== Homo sapiens TRAK2 Trafficking kinesin-binding protein 2 [O60296] ==

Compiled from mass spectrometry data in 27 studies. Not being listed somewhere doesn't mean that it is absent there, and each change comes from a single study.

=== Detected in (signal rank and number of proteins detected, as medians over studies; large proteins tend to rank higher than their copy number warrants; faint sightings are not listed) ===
bone marrow reticulocytes — rank 620 of 1700 (1 study)
vertebra bone marrow — rank 2400 of 5400 (1 study)
MEL202 R625G-DEG cells — rank 3200 of 7900 (1 study)
LNCaP AI cells — rank 3000 of 6700 (1 study)
SK-MEL-2 cells — rank 3000 of 6600 (1 study)
pelvis bone marrow — rank 2800 of 5500 (1 study)
pelvis — rank 3600 of 5400 (1 study)
SK-MEL-28 cells — rank 5100 of 11000 (1 study)
LS180 cells — rank 5100 of 11000 (1 study)
D283 Med cells — rank 4900 of 9600 (1 study)
left atrium — rank 3600 of 5300 (1 study)
HEK293 cells — rank 6400 of 11000 (1 study)
kidney tubular epithelial cells — rank 6300 of 9200 (1 study)

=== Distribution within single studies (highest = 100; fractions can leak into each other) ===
bone cancer cell lines 100, central nervous system cancer cell lines 92, lung cancer cell lines 72, ovary cancer cell lines 63, down to pleura cancer cell lines 45
BT-549 cells 100, HCC1599 cells 99, MDA-MB-468 cells 79, MDA-MB-231 cells 70, down to MDA-MB-453 cells 46
SUP-B15 cells 100, 697 cells 93, P30-OHKUBO cells 80, COG-LL-394h cells 78, down to MOLT-4 cells 26
bone marrow reticulocytes 100

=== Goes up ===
polychromatophilic stage vs late basophilic stage, in FACS-sorted erythroid cells from in vitro differentiation of human CD34+ hematopoietic stem and progenitor cells: 2.6× (n=4)
orthochromatic stage vs polychromatophilic stage, in FACS-sorted erythroid cells from in vitro differentiation of human CD34+ hematopoietic stem and progenitor cells: 2.3× (n=4)
replicative senescent vs proliferative, in total lysate of human IMR90 lung fibroblasts: 1.5× (n=4)
day 2 vs day 0 of neuronal differentiation, in H9 human embryonic stem cells differentiating into induced neurons by NGN2 induction: 1.7× (n=2)
day 4 vs day 0 of neuronal differentiation, in H9 human embryonic stem cells differentiating into induced neurons by NGN2 induction: 1.7× (n=2)
day 6 vs day 0 of neuronal differentiation, in H9 human embryonic stem cells differentiating into induced neurons by NGN2 induction: 1.8× (n=2)
day 8 vs day 0 of neuronal differentiation, in H9 human embryonic stem cells differentiating into induced neurons by NGN2 induction: 2.4× (n=2); this study has 2 more such comparisons
day 7 of neuronal induction vs undifferentiated iPSCs, in human iPSC-derived cells carrying doxycycline-inducible NGN2, cultured feeder-free: quantified only in Day 7 neurons (n=3)
day 7 of neuronal differentiation vs undifferentiated iPSCs, in human KOLF2.1J iPSCs differentiated into neurons in culture: 4.1× (n=5)
day 10 of neuronal differentiation vs undifferentiated iPSCs, in human KOLF2.1J iPSCs differentiated into neurons in culture: 4.3× (n=5)
day 14 of neuronal differentiation vs undifferentiated iPSCs, in human KOLF2.1J iPSCs differentiated into neurons in culture: 4× (n=5)
day 21 of neuronal differentiation vs undifferentiated iPSCs, in human KOLF2.1J iPSCs differentiated into neurons in culture: 3.9× (n=5)
day 4 of differentiation vs day 0 iPSCs, in human Ff-I01 iPSCs differentiated into hepatocyte-like cells in 2D culture: 2.7× (n=2)
day 7 of differentiation vs day 0 iPSCs, in human Ff-I01 iPSCs differentiated into hepatocyte-like cells in 2D culture: 1.7× (n=3)
day 9 of differentiation vs day 0 iPSCs, in human Ff-I01 iPSCs differentiated into hepatocyte-like cells in 2D culture: 3.3× (n=3)
day 11 of differentiation vs day 0 iPSCs, in human Ff-I01 iPSCs differentiated into hepatocyte-like cells in 2D culture: 5× (n=3); this study has 3 more such comparisons
compound T (48 h) vs DMSO, in human LNCaP cells: 1.7× (n=3)

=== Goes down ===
iPSC 201B7 vs parental dermal fibroblasts, in human induced pluripotent stem cells 201B7 vs human dermal fibroblasts HDF1388 in culture: quantified only in Fibroblasts (n=3)
chronic BRAF-inhibitor resistant vs parental, both DMSO-treated, in human K029A melanoma cells: 8.5× (n=3)

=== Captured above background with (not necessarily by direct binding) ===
PLK1-3HA pull-down vs control pull-down, in anti-HA pull-downs from human cultured cells arrested in mitosis with nocodazole and treated with BI-2536: quantified only in PLK1-3HA (n=6)
TOM20-miniTurbo BioID vs CPT1A-miniTurbo BioID control, in streptavidin pull-downs of biotinylated proteins from human HCT116 cells expressing endogenous miniTurbo fusions: 16× (n=2)
FLAG-TOM20 pull-down vs control pull-down, in anti-FLAG pull-downs of mitochondria from human HEK293 Flp-In T-REx cells: 3.2× (n=4)
Ac4GalNAz-labelled pull-down vs vehicle (DMSO) pull-down, in streptavidin pull-downs of newly synthesized extracellular matrix proteins from human NCI-H358 lung carcinoma cell tumoroids: quantified only in tumoroid Ac4GalNAz (n=4)

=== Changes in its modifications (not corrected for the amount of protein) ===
S420 phosphorylation (O60296): 10% serum (10 min) vs untreated, in human DLD-1 cells: 3.4× lower (n=4)
S84 phosphorylation (O60296): 10% serum (10 min) vs untreated, in human BT-474 cells: 3× higher (n=4)
S84 phosphorylation (O60296): 10% serum (10 min) vs untreated, in human cardiac myocytes (HCM) in culture: 2× higher (n=4)
S84 phosphorylation (O60296): 10% serum (10 min) vs untreated, in human DLD-1 cells: 18× higher (n=4)
S84 phosphorylation (O60296): trametinib (1 µM, 2 h) vs DMSO, in human WM239a melanoma cells stably expressing BRAF V600E: 5.6× lower (n=4)
S889 phosphorylation (O60296): 10% serum (10 min) vs untreated, in human cardiac myocytes (HCM) in culture: 2× lower (n=4)
S889 phosphorylation (O60296): 10% serum (10 min) vs untreated, in human DLD-1 cells: 3× lower (n=4)